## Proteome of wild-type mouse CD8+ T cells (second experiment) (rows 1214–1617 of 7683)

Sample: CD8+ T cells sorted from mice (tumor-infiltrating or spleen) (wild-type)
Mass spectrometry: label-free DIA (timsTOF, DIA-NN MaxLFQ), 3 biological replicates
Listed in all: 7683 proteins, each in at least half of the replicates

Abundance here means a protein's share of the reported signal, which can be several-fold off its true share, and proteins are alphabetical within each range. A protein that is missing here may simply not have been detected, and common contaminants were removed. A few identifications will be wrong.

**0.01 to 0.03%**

| Gene | Protein name |
| --- | --- |
| Abcf2 | ATP-binding cassette sub-family F member 2 |
| Abi1 | Abl interactor 1 |
| Acad11 | Acyl-CoA dehydrogenase family member 11 |
| Acad9 | Complex I assembly factor ACAD9, mitochondrial |
| Acadvl | Very long-chain specific acyl-CoA dehydrogenase, mitochondrial |
| Acox1 | Peroxisomal acyl-coenzyme A oxidase 1 |
| Add3 | Gamma-adducin |
| Adsl | Adenylosuccinate lyase |
| Adss1 | Adenylosuccinate synthetase isozyme 1 |
| Aebp1 | Adipocyte enhancer-binding protein 1 |
| Afg3l2 | Mitochondrial inner membrane m-AAA protease component AFG3L2 |
| Agfg1 | Arf-GAP domain and FG repeat-containing protein 1 |
| Ahcyl1 | S-adenosylhomocysteine hydrolase-like protein 1 |
| Ahsa1 | Activator of 90 kDa heat shock protein ATPase homolog 1 |
| Aifm1 | Apoptosis-inducing factor 1, mitochondrial |
| Aimp1 | Aminoacyl tRNA synthase complex-interacting multifunctional protein 1 |
| Aimp2 | Aminoacyl tRNA synthase complex-interacting multifunctional protein 2 |
| Ak1 | Adenylate kinase isoenzyme 1 |
| Ak2 | Adenylate kinase 2, mitochondrial |
| Aldh3b1 | Aldehyde dehydrogenase family 3 member B1 |
| Aldh7a1 | Alpha-aminoadipic semialdehyde dehydrogenase |
| Alg5 | Dolichyl-phosphate beta-glucosyltransferase |
| Ankfy1 | Rabankyrin-5 |
| Anp32e | Acidic leucine-rich nuclear phosphoprotein 32 family member E |
| Ap1g1 | AP-1 complex subunit gamma-1 |
| Ap2a1 | AP-2 complex subunit alpha-1 |
| Apaf1 | Apoptotic protease-activating factor 1 |
| Apbb1ip | Amyloid beta A4 precursor protein-binding family B member 1-interacting protein |
| Apool | MICOS complex subunit Mic27 |
| Arfgef1 | Brefeldin A-inhibited guanine nucleotide-exchange protein 1 |
| Arfip1 | Arfaptin-1 |
| Arhgap17 | Rho GTPase-activating protein 17 |
| Arhgap45 | Rho GTPase-activating protein 45 |
| Arhgef1 | Rho guanine nucleotide exchange factor 1 |
| Arhgef2 | Rho guanine nucleotide exchange factor 2 |
| Arhgef6 | Rho guanine nucleotide exchange factor 6 |
| Arid1a | AT-rich interactive domain-containing protein 1A |
| Arl3 | ADP-ribosylation factor-like protein 3 |
| Arpc1a | Actin-related protein 2/3 complex subunit 1A |
| Arrb2 | Beta-arrestin-2 |
| As3mt | Arsenite methyltransferase |
| Asl | Argininosuccinate lyase |
| Asns | Asparagine synthetase [glutamine-hydrolyzing] |
| Asph | Aspartyl/asparaginyl beta-hydroxylase |
| Atg7 | Ubiquitin-like modifier-activating enzyme ATG7 |
| Atp6v1g1 | V-type proton ATPase subunit G 1 |
| Atrip | ATR-interacting protein |
| B2m | Beta-2-microglobulin |
| Bcat2 | Branched-chain-amino-acid aminotransferase, mitochondrial |
| Bclaf1 | Bcl-2-associated transcription factor 1 |
| Bin2 | Bridging integrator 2 |
| Birc6 | Dual E2 ubiquitin-conjugating enzyme/E3 ubiquitin-protein ligase BIRC6 |
| Bmp2k | BMP-2-inducible protein kinase |
| Bsg | Basigin |
| Ca13 | Carbonic anhydrase 13 |
| Camk1 | Calcium/calmodulin-dependent protein kinase type 1 |
| Capn1 | Calpain-1 catalytic subunit |
| Casp6 | Caspase-6 |
| Cbx1 | Chromobox protein homolog 1 |
| Ccar1 | Cell division cycle and apoptosis regulator protein 1 |
| Ccar2 | Cell cycle and apoptosis regulator protein 2 |
| Ccnh | Cyclin-H |
| Ccr1 | C-C chemokine receptor type 1 |
| Cd180 | CD180 antigen |
| Cd47 | Leukocyte surface antigen CD47 |
| Cd63 | CD63 antigen |
| Cdc40 | Pre-mRNA-processing factor 17 |
| Cdk13 | Cyclin-dependent kinase 13 |
| Celf2 | CUGBP Elav-like family member 2 |
| Cenpq | Centromere protein Q |
| Cep131 | Centrosomal protein of 131 kDa |
| Cfl2 | Cofilin-2 |
| Champ1 | Chromosome alignment-maintaining phosphoprotein 1 |
| Chchd2 | Coiled-coil-helix-coiled-coil-helix domain-containing protein 2 |
| Chchd3 | MICOS complex subunit Mic19 |
| Chmp2a | Charged multivesicular body protein 2a |
| Chmp3 | Charged multivesicular body protein 3 |
| Chordc1 | Cysteine and histidine-rich domain-containing protein 1 |
| Clint1 | Clathrin interactor 1 |
| Cnpy4 | Protein canopy homolog 4 |
| Cops2 | COP9 signalosome complex subunit 2 |
| Cops4 | COP9 signalosome complex subunit 4 |
| Cops5 | COP9 signalosome complex subunit 5 |
| Cpsf1 | Cleavage and polyadenylation specificity factor subunit 1 |
| Cpsf3 | Cleavage and polyadenylation specificity factor subunit 3 |
| Crabp1 | Cellular retinoic acid-binding protein 1 |
| Crk | Adapter molecule crk |
| Csk | Tyrosine-protein kinase CSK |
| Cstf2t | Cleavage stimulation factor subunit 2 tau variant |
| Ctbp2 | C-terminal-binding protein 2 |
| Ctnnd1 | Catenin delta-1 |
| Ctps1 | CTP synthase 1 |
| Cttn | Src substrate cortactin |
| Cul1 | Cullin-1 |
| Cyb5a | Cytochrome b5 |
| Cybb | NADPH oxidase 2 |
| Dcakd | Dephospho-CoA kinase domain-containing protein |
| Dcun1d1 | DCN1-like protein 1 |
| Ddi2 | Protein DDI1 homolog 2 |
| Ddx19a | ATP-dependent RNA helicase DDX19A |
| Dhrs1 | Dehydrogenase/reductase SDR family member 1 |
| Diaph1 | Protein diaphanous homolog 1 |
| Diaph2 | Protein diaphanous homolog 2 |
| Dip2a | Disco-interacting protein 2 homolog A |
| Dnaja1 | DnaJ homolog subfamily A member 1 |
| Dnajc8 | DnaJ homolog subfamily C member 8 |
| Dnmt1 | DNA (cytosine-5)-methyltransferase 1 |
| Dock11 | Dedicator of cytokinesis protein 11 |
| Edc4 | Enhancer of mRNA-decapping protein 4 |
| Efl1 | Elongation factor-like GTPase 1 |
| Egfr | Epidermal growth factor receptor |
| Eif1ax | Eukaryotic translation initiation factor 1A, X-chromosomal |
| Eif3g | Eukaryotic translation initiation factor 3 subunit G |
| Eif4b | Eukaryotic translation initiation factor 4B |
| Elmo1 | Engulfment and cell motility protein 1 |
| Eloc | Elongin-C |
| Emc10 | ER membrane protein complex subunit 10 |
| Emc3 | ER membrane protein complex subunit 3 |
| Emd | Emerin |
| Endod1 | Endonuclease domain-containing 1 protein |
| Entpd1 | Ectonucleoside triphosphate diphosphohydrolase 1 |
| Ergic1 | Endoplasmic reticulum-Golgi intermediate compartment protein 1 |
| Ermp1 | Endoplasmic reticulum metallopeptidase 1 |
| Ethe1 | Persulfide dioxygenase ETHE1, mitochondrial |
| Exosc4 | Exosome complex component RRP41 |
| Faf2 | FAS-associated factor 2 |
| Fam162a | Protein FAM162A |
| Fam98a | Protein FAM98A |
| Farsa | Phenylalanine--tRNA ligase alpha subunit |
| Fen1 | Flap endonuclease 1 |
| Fhod1 | FH1/FH2 domain-containing protein 1 |
| Fkbp5 | Peptidyl-prolyl cis-trans isomerase FKBP5 |
| Fkbp8 | Peptidyl-prolyl cis-trans isomerase FKBP8 |
| Gaa | Lysosomal alpha-glucosidase |
| Gatd3 | Glutamine amidotransferase-like class 1 domain-containing protein 3, mitochondrial |
| Gbp7 | Guanylate-binding protein 7 |
| Gcnt1 | Beta-1,3-galactosyl-O-glycosyl-glycoprotein beta-1,6-N-acetylglucosaminyltransferase |
| Gdi1 | Rab GDP dissociation inhibitor alpha |
| Glg1 | Golgi apparatus protein 1 |
| Glo1 | Lactoylglutathione lyase |
| Glrx3 | Glutaredoxin-3 |
| Gmfg | Glia maturation factor gamma |
| Gnl2 | Nucleolar GTP-binding protein 2 |
| Gnpda1 | Glucosamine-6-phosphate deaminase 1 |
| Golgb1 | Golgin B1 |
| Gorasp2 | Golgi reassembly-stacking protein 2 |
| Gpd2 | Glycerol-3-phosphate dehydrogenase, mitochondrial |
| Grwd1 | Glutamate-rich WD repeat-containing protein 1 |
| Gsdmd | Gasdermin-D |
| Gss | Glutathione synthetase |
| H2-Q7 | H-2 class I histocompatibility antigen, Q7 alpha chain |
| H6pd | GDH/6PGL endoplasmic bifunctional protein |
| Hcfc1 | Host cell factor 1 |
| Hdac6 | Protein deacetylase HDAC6 |
| Hdhd2 | Haloacid dehalogenase-like hydrolase domain-containing protein 2 |
| Hexa | Beta-hexosaminidase subunit alpha |
| Hip1 | Huntingtin-interacting protein 1 |
| Hk2 | Hexokinase-2 |
| Hmga1 | High mobility group protein HMG-I/HMG-Y |
| Hspa4l | Heat shock 70 kDa protein 4L |
| Hsph1 | Heat shock protein 105 kDa |
| Iars1 | Isoleucine--tRNA ligase, cytoplasmic |
| Idh3b | Isocitrate dehydrogenase [NAD] subunit, mitochondrial |
| Idh3g | Isocitrate dehydrogenase [NAD] subunit gamma 1, mitochondrial |
| Ifi211 | Interferon-activable protein 211 |
| Ifi47 | GTP-binding protein |
| Inf2 | Inverted formin-2 |
| Isoc1 | Isochorismatase domain-containing protein 1 |
| Ist1 | IST1 homolog |
| Itgb5 | Integrin beta-5 |
| Kctd10 | BTB/POZ domain-containing adapter for CUL3-mediated RhoA degradation protein 3 |
| Krt19 | Keratin, type I cytoskeletal 19 |
| Lamc1 | Laminin subunit gamma-1 |
| Lnpep | Leucyl-cystinyl aminopeptidase |
| Lonp1 | Lon protease homolog, mitochondrial |
| Lonp2 | Lon protease homolog 2, peroxisomal |
| Lrpap1 | Alpha-2-macroglobulin receptor-associated protein |
| Lrpprc | Leucine-rich PPR motif-containing protein, mitochondrial |
| Lsm6 | U6 snRNA-associated Sm-like protein LSm6 |
| Luzp1 | Leucine zipper protein 1 |
| Lxn | Latexin |
| Lypla1 | Acyl-protein thioesterase 1 |
| Macf1 | Microtubule-actin cross-linking factor 1, isoforms 1/2/3/4 |
| Manf | Mesencephalic astrocyte-derived neurotrophic factor |
| Map1b | Microtubule-associated protein 1B |
| Map1s | Microtubule-associated protein 1S |
| Map2k1 | Dual specificity mitogen-activated protein kinase kinase 1 |
| Mapk14 | Mitogen-activated protein kinase 14 |
| Mblac2 | Acyl-coenzyme A thioesterase MBLAC2 |
| Mcat | Malonyl-CoA-acyl carrier protein transacylase, mitochondrial |
| Mccc2 | Methylcrotonoyl-CoA carboxylase beta chain, mitochondrial |
| Mcm4 | DNA replication licensing factor MCM4 |
| Me1 | NADP-dependent malic enzyme |
| Me2 | NAD-dependent malic enzyme, mitochondrial |
| Metap1 | Methionine aminopeptidase 1 |
| Mfn2 | Mitofusin-2 |
| Mfsd5 | Molybdate-anion transporter |
| Mindy3 | Ubiquitin carboxyl-terminal hydrolase MINDY-3 |
| Mink1 | Misshapen-like kinase 1 |
| Mme | Neprilysin |
| Mpdu1 | Mannose-P-dolichol utilization defect 1 protein |
| Mphosph10 | U3 small nucleolar ribonucleoprotein protein MPP10 |
| Mri1 | Methylthioribose-1-phosphate isomerase |
| Mrps34 | Small ribosomal subunit protein mS34 |
| Ms4a4b | Chandra protein |
| Mtch2 | Mitochondrial carrier homolog 2 |
| Mtnd4 | NADH-ubiquinone oxidoreductase chain 4 |
| Mtor | Serine/threonine-protein kinase mTOR |
| Mtx1 | Metaxin-1 |
| Mtx2 | Metaxin-2 |
| Mydgf | Myeloid-derived growth factor |
| Myo1g | Unconventional myosin-Ig |
| Naa10 | N-alpha-acetyltransferase 10 |
| Naa25 | N-alpha-acetyltransferase 25, NatB auxiliary subunit |
| Nampt | Nicotinamide phosphoribosyltransferase |
| Nap1l4 | Nucleosome assembly protein 1-like 4 |
| Nasp | Nuclear autoantigenic sperm protein |
| Naxe | NAD(P)H-hydrate epimerase |
| Ncbp1 | Nuclear cap-binding protein subunit 1 |
| Ncf4 | Neutrophil cytosol factor 4 |
| Nck2 | Cytoplasmic protein NCK2 |
| Ncstn | Nicastrin |
| Ndufa7 | NADH dehydrogenase [ubiquinone] 1 alpha subcomplex subunit 7 |
| Ndufa9 | NADH dehydrogenase [ubiquinone] 1 alpha subcomplex subunit 9, mitochondrial |
| Ndufb10 | NADH dehydrogenase [ubiquinone] 1 beta subcomplex subunit 10 |
| Necap2 | Adaptin ear-binding coat-associated protein 2 |
| Nek7 | Serine/threonine-protein kinase Nek7 |
| Npc1 | NPC intracellular cholesterol transporter 1 |
| Npepps | Puromycin-sensitive aminopeptidase |
| Nras | GTPase NRas |
| Nsun2 | RNA cytosine C(5)-methyltransferase NSUN2 |
| Nucb2 | Nucleobindin-2 |
| Nudcd1 | NudC domain-containing protein 1 |
| Nudt21 | Cleavage and polyadenylation specificity factor subunit 5 |
| Nudt5 | ADP-sugar pyrophosphatase |
| Nup205 | Nucleoporin 205 |
| Nup35 | Nucleoporin NUP35 |
| Oxr1 | Oxidation resistance protein 1 |
| P2rx4 | P2X purinoceptor 4 |
| Pabpc4 | Polyadenylate-binding protein |
| Pabpn1 | Polyadenylate-binding protein 2 |
| Pacsin2 | Protein kinase C and casein kinase substrate in neurons protein 2 |
| Pafah1b2 | Platelet-activating factor acetylhydrolase IB subunit alpha2 |
| Pbx2 | Pre-B-cell leukemia transcription factor 2 |
| Pcyox1 | Prenylcysteine oxidase 1 |
| Pcyox1l | Prenylcysteine oxidase 1-like |
| Pdap1 | 28 kDa heat- and acid-stable phosphoprotein |
| Pdlim2 | PDZ and LIM domain protein 2 |
| Pds5b | Sister chromatid cohesion protein PDS5 homolog B |
| Pepd | Xaa-Pro dipeptidase |
| Pfn3 | Profilin-3 |
| Pgm1 | Phosphoglucomutase-1 |
| Pgm2 | Phosphopentomutase |
| Pgm3 | Phosphoacetylglucosamine mutase |
| Pias4 | E3 SUMO-protein ligase PIAS4 |
| Pla2g15 | Lysosomal phospholipase A and acyltransferase |
| Plaat3 | Phospholipase A and acyltransferase 3 |
| Plekhg2 | Pleckstrin homology domain-containing family G member 2 |
| Plgrkt | Plasminogen receptor (KT) |
| Plin3 | Perilipin-3 |
| Plp2 | Proteolipid protein 2 |
| Pmm2 | Phosphomannomutase 2 |
| Pnn | Pinin |
| Polr2g | DNA-directed RNA polymerase II subunit RPB7 |
| Por | NADPH--cytochrome P450 reductase |
| Ppm1f | Protein phosphatase 1F |
| Ppp1r18 | Phostensin |
| Ppp1r7 | Protein phosphatase 1 regulatory subunit 7 |
| Ppp2r5e | Serine/threonine-protein phosphatase 2A 56 kDa regulatory subunit epsilon isoform |
| Praf2 | PRA1 family protein 2 |
| Prkaca | cAMP-dependent protein kinase catalytic subunit alpha |
| Prkacb | cAMP-dependent protein kinase catalytic subunit beta |
| Prkcd | Protein kinase C delta type |
| Prps1 | Ribose-phosphate pyrophosphokinase 1 |
| Prps2 | Ribose-phosphate pyrophosphokinase 2 |
| Prpsap1 | Phosphoribosyl pyrophosphate synthase-associated protein 1 |
| Psmb5 | Proteasome subunit beta type-5 |
| Psmd5 | 26S proteasome non-ATPase regulatory subunit 5 |
| Psme3 | Proteasome activator complex subunit 3 |
| Ptgr2 | Prostaglandin reductase 2 |
| Ptgr3 | Prostaglandin reductase-3 |
| Ptms | Parathymosin |
| Ptpn1 | Tyrosine-protein phosphatase non-receptor type 1 |
| Pura | Transcriptional activator protein Pur-alpha |
| Pxdn | Peroxidasin homolog |
| Pxn | Paxillin |
| Pycr3 | Pyrroline-5-carboxylate reductase 3 |
| Pygb | Glycogen phosphorylase, brain form |
| Rab11fip5 | Rab11 family-interacting protein 5 |
| Rab22a | Ras-related protein Rab-22A |
| Rab32 | Ras-related protein Rab-32 |
| Rab35 | Ras-related protein Rab-35 |
| Rab4a | Ras-related protein Rab-4A |
| Rad23b | UV excision repair protein RAD23 homolog B |
| Rala | Ras-related protein Ral-A |
| Ranbp3 | Ran-binding protein 3 |
| Rap2b | Ras-related protein Rap-2b |
| Rbm39 | RNA-binding protein 39 |
| Rcn1 | Reticulocalbin-1 |
| Rcn2 | Reticulocalbin-2 |
| Rdx | Radixin |
| Rgs10 | Regulator of G-protein signaling 10 |
| Rnf213 | E3 ubiquitin-protein ligase RNF213 |
| Rpa1 | Replication protein A 70 kDa DNA-binding subunit |
| Rps6ka3 | Ribosomal protein S6 kinase alpha-3 |
| Rps6kb1 | Ribosomal protein S6 kinase beta-1 |
| Rras2 | Ras-related protein R-Ras2 |
| Rsl1d1 | Ribosomal L1 domain-containing protein 1 |
| S100a10 | Protein S100-A10 |
| Safb | Scaffold attachment factor B1 |
| Safb2 | Scaffold attachment factor B2 |
| Samm50 | Sorting and assembly machinery component 50 homolog |
| Sap18 | Histone deacetylase complex subunit SAP18 |
| Scamp1 | Secretory carrier-associated membrane protein 1 |
| Sdcbp | Syntenin-1 |
| Sdhc | Succinate dehydrogenase cytochrome b560 subunit, mitochondrial |
| Sec23a | Protein transport protein Sec23A |
| Selenof | Selenoprotein F |
| Sephs1 | Selenide, water dikinase 1 |
| Serpina1d | Alpha-1-antitrypsin 1-4 |
| Serpina3k | Serine protease inhibitor A3K |
| Sf3a3 | Splicing factor 3A subunit 3 |
| Sf3b6 | Splicing factor 3B subunit 6 |
| Sh3bp2 | SH3 domain-binding protein 2 |
| Sh3glb1 | Endophilin-B1 |
| Sirpa | Tyrosine-protein phosphatase non-receptor type substrate 1 |
| Slc16a1 | Monocarboxylate transporter 1 |
| Slc16a3 | Monocarboxylate transporter 4 |
| Slc25a1 | Tricarboxylate transport protein, mitochondrial |
| Slc25a12 | Electrogenic aspartate/glutamate antiporter SLC25A12, mitochondrial |
| Slk | STE20-like serine/threonine-protein kinase |
| Smap | Small acidic protein |
| Smarcc2 | SWI/SNF complex subunit SMARCC2 |
| Smc1a | Structural maintenance of chromosomes protein 1A |
| Smc3 | Structural maintenance of chromosomes protein 3 |
| Smchd1 | Structural maintenance of chromosomes flexible hinge domain-containing protein 1 |
| Smu1 | WD40 repeat-containing protein SMU1 |
| Snap23 | Synaptosomal-associated protein 23 |
| Snrnp70 | U1 small nuclear ribonucleoprotein 70 kDa |
| Snw1 | SNW domain-containing protein 1 |
| Soat1 | Sterol O-acyltransferase 1 |
| Spcs3 | Signal peptidase complex subunit 3 |
| Srp72 | Signal recognition particle subunit SRP72 |
| Srprb | Signal recognition particle receptor subunit beta |
| Srrt | Serrate RNA effector molecule homolog |
| Srsf10 | Serine/arginine-rich splicing factor 10 |
| Srsf11 | Serine and arginine-rich splicing factor 11 |
| Srsf4 | Serine/arginine-rich splicing factor 4 |
| Srsf5 | Serine/arginine-rich splicing factor 5 |
| Stat1 | Signal transducer and activator of transcription 1 |
| Sting1 | Stimulator of interferon genes protein |
| Stk24 | Serine/threonine-protein kinase 24 |
| Stt3b | Dolichyl-diphosphooligosaccharide--protein glycosyltransferase subunit STT3B |
| Sugt1 | Protein SGT1 homolog |
| Svil | Supervillin |
| Sypl1 | Synaptophysin-like protein 1 |
| Tbxas1 | Thromboxane-A synthase |
| Tcerg1 | Transcription elongation regulator 1 |
| Tes | Testin |
| Tfrc | Transferrin receptor protein 1 |
| Thnsl1 | Threonine synthase-like 1 |
| Thop1 | Thimet oligopeptidase |
| Thrap3 | Thyroid hormone receptor-associated protein 3 |
| Thumpd1 | THUMP domain-containing protein 1 |
| Timm44 | Mitochondrial import inner membrane translocase subunit TIM44 |
| Timm50 | Mitochondrial import inner membrane translocase subunit TIM50 |
| Tln2 | Talin-2 |
| Tm9sf2 | Transmembrane 9 superfamily member 2 |
| Tm9sf3 | Transmembrane 9 superfamily member 3 |
| Tma7 | Translation machinery-associated protein 7 |
| Tmco1 | Calcium load-activated calcium channel |
| Tmed5 | Transmembrane emp24 domain-containing protein 5 |
| Tmem104 | Transmembrane protein 104 |
| Tmod3 | Tropomodulin-3 |
| Tomm70 | Mitochondrial import receptor subunit TOM70 |
| Top1 | DNA topoisomerase 1 |
| Tpr | Nucleoprotein TPR |
| Trmt2a | tRNA (uracil-5-)-methyltransferase homolog A |
| Trpv2 | Transient receptor potential cation channel subfamily V member 2 |
| Tspyl1 | Testis-specific Y-encoded-like protein 1 |
| Txndc12 | Thioredoxin domain-containing protein 12 |
| Txndc17 | Thioredoxin domain-containing protein 17 |
| Uap1l1 | UDP-N-acetylhexosamine pyrophosphorylase-like protein 1 |
| Uba2 | SUMO-activating enzyme subunit 2 |
| Ube2k | Ubiquitin-conjugating enzyme E2 K |
| Ubqln2 | Ubiquilin-2 |
| Ugp2 | UTP--glucose-1-phosphate uridylyltransferase |
| Ugt1a7 | UDP-glucuronosyltransferase 1A7 |
| Uqcr10 | Cytochrome b-c1 complex subunit 9 |
| Urod | Uroporphyrinogen decarboxylase |
| Uso1 | General vesicular transport factor p115 |
| Usp7 | Ubiquitin carboxyl-terminal hydrolase 7 |
| Usp9x | Ubiquitin carboxyl-terminal hydrolase 9X |
| Vamp8 | Vesicle-associated membrane protein 8 |
| Vapb | Vesicle-associated membrane protein-associated protein B |
| Wars1 | Tryptophan--tRNA ligase, cytoplasmic |
| Wdr4 | tRNA (guanine-N(7)-)-methyltransferase non-catalytic subunit WDR4 |
| Wdr6 | tRNA (34-2'-O)-methyltransferase regulator WDR6 |
| Xpnpep1 | Xaa-Pro aminopeptidase 1 |
| Xrn2 | 5'-3' exoribonuclease 2 |
| Ythdf2 | YTH domain-containing family protein 2 |
| Zdhhc5 | Palmitoyltransferase ZDHHC5 |
| Zmpste24 | CAAX prenyl protease 1 homolog |
| Znf207 | BUB3-interacting and GLEBS motif-containing protein ZNF207 |